Title: yfmJ (Putative NADP-dependent oxidoreductase YfmJ) in Bacillus subtilis

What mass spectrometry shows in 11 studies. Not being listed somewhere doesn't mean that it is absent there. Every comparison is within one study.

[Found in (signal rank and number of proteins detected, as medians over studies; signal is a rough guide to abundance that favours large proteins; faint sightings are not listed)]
* spores and germinating cells	#150 of 1500 (1 study)
* spores	#330 of 1300 (1 study)
* pellicle biofilm	#650 of 2500 (1 study)
* cultured cells	#700 of 1700 (7 studies, 170 to 1100)

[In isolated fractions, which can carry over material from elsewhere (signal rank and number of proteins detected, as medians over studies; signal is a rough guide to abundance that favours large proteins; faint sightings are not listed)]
* cultured cells, soluble fraction	#420 of 1700 (1 study)

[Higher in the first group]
* cytosolic proteins of Bacillus subtilis 168 trp+ grown in Belitsky minimal medium; 1 mM diamide for 1 h vs untreated control: 3.4x (n=3)
* Bacillus subtilis PY79 wild-type cells; 3% ethanol (60 min) vs untreated: 17x (n=3)
* Bacillus subtilis PY79 cells with clean deletion of rsbRA-rsbS and all other stressosome components; 3% ethanol (60 min) vs untreated, in stressosome deletion strain: 11x (n=3)
* Bacillus subtilis PY79 cells with stop codons in rsbRA and rsbS and deletion of other stressosome components; 3% ethanol (60 min) vs untreated, in rsbRA/rsbS stop-codon strain: 9.9x (n=3)
* Bacillus subtilis cultures grown in LB medium at 37 °C; 15 min at 54 °C vs before heat shock, ymcA deletion: 2.4x (n=3)
* Bacillus subtilis cultures grown in LB medium at 37 °C; 30 min at 54 °C vs before heat shock, ymcA deletion: 3.1x (n=3)
* Bacillus subtilis cultures grown in LB medium at 37 °C; 60 min at 54 °C vs before heat shock, ymcA deletion: 2.9x (n=3)
* Bacillus subtilis 168 cells grown in LB; transition phase vs late exponential phase, wild type: 3.5x (n=4)
* Bacillus subtilis 168 cells grown in LB; transition phase vs late exponential phase, ymcA deletion: 1.7x (n=4)
* Bacillus subtilis 168 cells grown in LB; transition phase vs late exponential phase, (p)ppGpp0 mutant: 1.7x (n=4)
* pellicle biofilm of Bacillus subtilis NCIB 3610; 20 h vs 8 h of biofilm growth: 2.1x (n=3)
* pellicle biofilm of Bacillus subtilis NCIB 3610; 32 h vs 8 h of biofilm growth: 2.6x (n=3)